rpsS – Small ribosomal subunit protein uS19 in Bacillus subtilis

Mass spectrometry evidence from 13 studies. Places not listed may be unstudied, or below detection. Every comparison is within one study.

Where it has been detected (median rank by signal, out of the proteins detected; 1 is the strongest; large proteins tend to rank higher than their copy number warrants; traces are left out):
cultured cells — no. 40 of 1700 (8 studies, middle half 22 to 170)
spores — no. 290 of 1500 (2 studies, 260 to 330)
spores and germinating cells — no. 470 of 1500 (1 study)

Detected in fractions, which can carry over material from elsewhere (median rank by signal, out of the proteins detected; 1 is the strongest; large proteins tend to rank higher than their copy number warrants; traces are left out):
cultured cells, soluble fraction — no. 87 of 1700 (1 study)
cultured cells, cytosol — no. 160 of 930 (2 studies, 140 to 190)

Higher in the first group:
75 g/L surfactin (10 min) vs untreated [Bacillus subtilis strain 168 (KM0) cells grown in mineral salt medium]: 1.7x (n=3)
3% ethanol (60 min) vs untreated, in rsbRA/rsbS stop-codon strain [Bacillus subtilis PY79 cells with stop codons in rsbRA and rsbS and deletion of other stressosome components]: 1.8x (n=3)

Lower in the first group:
transition phase vs late exponential phase, wild type [Bacillus subtilis 168 cells grown in LB]: 2.2x (n=4)
ymcA deletion vs wild type, late exponential phase [Bacillus subtilis 168 cells grown in LB]: 1.6x (n=4)